## E3 ubiquitin-protein ligase TRAF7 (Traf7), Mus musculus

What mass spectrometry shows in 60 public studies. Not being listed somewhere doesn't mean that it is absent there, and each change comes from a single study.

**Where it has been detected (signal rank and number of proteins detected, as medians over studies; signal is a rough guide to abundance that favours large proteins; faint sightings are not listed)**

- small intestine  no. 520 of 6900 (1 study)
- Hoxb8-derived neutrophils  no. 2200 of 3900 (1 study)
- glomeruli  no. 3800 of 9700 (1 study)
- MutuDC cells  no. 2800 of 5200 (1 study)
- bone marrow neutrophils  no. 2700 of 4100 (2 studies, 2400 to 2900)
- kidney glomerulus  no. 3900 of 8800 (1 study)
- activated CD4+ T cells  no. 2900 of 4800 (1 study)
- lung neutrophils  no. 2600 of 3800 (1 study)
- cortical neurons  no. 3700 of 6000 (1 study)
- C2C12 cells  no. 3700 of 6100 (2 studies, 2500 to 5000)
- cortical astrocytes  no. 3900 of 6500 (1 study)
- CD4+ T cells  no. 4200 of 7100 (1 study)
- tenocytes  no. 4000 of 6200 (1 study)
- astrocytes  no. 4000 of 6200 (1 study)
- lung fibroblasts  no. 4300 of 7100 (1 study)
- blood myeloid cells  no. 4000 of 6000 (1 study)
- embryonic stem cells  no. 4400 of 7200 (3 studies, 3300 to 5400)
- hippocampus  no. 4900 of 8400 (1 study)
- large intestine  no. 4600 of 7300 (1 study)
- splenic red pulp macrophages  no. 4400 of 6400 (1 study)
- embryonic fibroblasts  no. 4400 of 6400 (3 studies, 3800 to 5900)
- bone marrow-derived macrophages  no. 5000 of 8000 (2 studies, 4900 to 5000)
- lung  no. 5000 of 7900 (5 studies, 3900 to 6000)
- thoracic aorta  no. 5000 of 7900 (1 study)
- brain  no. 5300 of 8400 (4 studies, 710 to 6400)
- retina  no. 4900 of 7300 (1 study)
- podocytes  no. 5000 of 7400 (1 study)
- striatum  no. 5500 of 8800 (1 study)
- Th2 cells  no. 5000 of 7200 (1 study)
- B cells  no. 5200 of 7500 (1 study)
- spinal cord stem cell cultures  no. 5300 of 7700 (1 study)
- fibroblasts  no. 5500 of 7900 (1 study)
- spinal cord macrophages  no. 5800 of 8400 (1 study)
- visceral adipose tissue  no. 6000 of 8700 (1 study)

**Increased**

- activated vs naive, in primary B cells from mouse lymph nodes: 1.6x (n=3)
- LPS and IL-4 (24 h) vs naive, in CD19+ B cells sorted from lymph nodes of adult C57BL/6 mice: 1.9x (n=3)
- TLR9 ligand added vs none, in wild-type B cells stimulated with anti-IgM and anti-CD40, in splenic CD23+ B cells from mice, purified and stimulated in vitro: 1.3x (n=4)
- TLR9 ligand added vs none, in Rock1 knockout B cells stimulated with anti-IgM and anti-CD40, in splenic CD23+ B cells from mice, purified and stimulated in vitro: 1.3x (n=4)
- anti-CD40 + IL-4 (40 h) vs naive, in B cells purified from lymph nodes of adult C57BL/6 mice: 2.5x (n=3)
- anti-IgM + IL-4 (40 h) vs naive, in B cells purified from lymph nodes of adult C57BL/6 mice: 2.3x (n=3)
- 4 weeks vs 1 week of age, in brain of C57BL/6J mice: 2.3x (n=9)
- day 4 neutrophils vs day 0 progenitors, control cells, in neutrophils differentiated from mouse Hoxb8 cells for 4 days vs mouse Hoxb8 cell-derived progenitors, before differentiation: 5.4x (n=3)
- postnatal day 5 vs day 2, in oocytes isolated from mouse ovaries: 3.8x (n=6)
- cerulein-induced acute pancreatitis vs sham, in pancreas of mice: 1.6x (n=6)
- early pachytene vs zygotene spermatocytes, in sorted male germ cells from mouse testis: 1.7x (n=3)
- hypoxia vs normoxia, wild type, in murine T cells: 1.5x (n=4)

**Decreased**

- CYLD-deficient vs wild-type, day 4 of reprogramming, in mouse embryonic fibroblasts and early iPSC colonies during reprogramming with Yamanaka factors: 1.6x (n=3)
- day 3 vs day 0 of reprogramming, wild-type, in mouse embryonic fibroblasts and early iPSC colonies during reprogramming with Yamanaka factors: 2x (n=3)
- 200 nM halofuginone (5 h) vs untreated, in eIF2α S/S cells, in mouse embryonic fibroblasts with wild-type eIF2α (S/S): 1.3x (n=2)
- zygotene vs leptotene spermatocytes, in sorted male germ cells from mouse testis: 1.7x (n=3)
- cold (5 °C) vs thermoneutral (30 °C), 3 weeks, in subcutaneous white adipose tissue of male C57BL/6J mice: 1.6x (n=5)

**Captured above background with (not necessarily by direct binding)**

- HA-ZKSCAN3 pull-down vs GFP-expressing cells, in anti-HA pull-downs from mouse embryonic stem cells: quantified only in HA-ZKSCAN3 (n=3)

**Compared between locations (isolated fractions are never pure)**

- TIS vs parental cell lysate, in Mus musculus T-cell blasts: 6.7x higher (n=3)
- exosomes vs parental cell lysate, in Mus musculus T-cell blasts: 18x higher (n=3)
- TIS vs parental cell lysate, in Mus musculus T-cell blasts: 5.1x higher (n=3)
- exosomes vs parental cell lysate, in Mus musculus T-cell blasts: 3.8x higher (n=3)

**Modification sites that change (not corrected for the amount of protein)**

- S10 phosphorylation (Q922B6): 30 min of epiblast-like cell induction vs untreated, in mouse embryonic stem cells (E14TG2a) differentiated towards epiblast-like cells: 3.8x higher (n=4)
- S12 phosphorylation (Q922B6): 32 °C vs 37 °C, both in 350 mOsm/l medium, in quiescent primary lung fibroblasts from mice, grown to confluence in culture: 1.6x lower (n=2)
- S12 phosphorylation (Q922B6): Fgfr2 lacking exon 18 vs full-length Fgfr2, in mouse NMuMG mammary epithelial cells stably expressing the indicated construct: 1.5x lower (n=4)
- S12 phosphorylation (Q922B6): Fgfr2 lacking exon 18 fused to Bicc1 vs full-length Fgfr2 fused to Bicc1, in mouse NMuMG mammary epithelial cells stably expressing the indicated construct: 1.6x lower (n=3)
- S18 and/or S21 phosphorylation (Q922B6): JAK2 V617F vs wild-type JAK2, both untreated, in mouse Ba/F3 pro-B cells expressing JAK2: quantified only in WT untreated (n=4)
- S21 phosphorylation (Q922B6): HBSS starvation (1 h) vs fed DMEM, in ULK1-re-expressing cells, in ULK1/ULK2 double knockout mouse embryonic fibroblasts: 2.3x higher (n=5)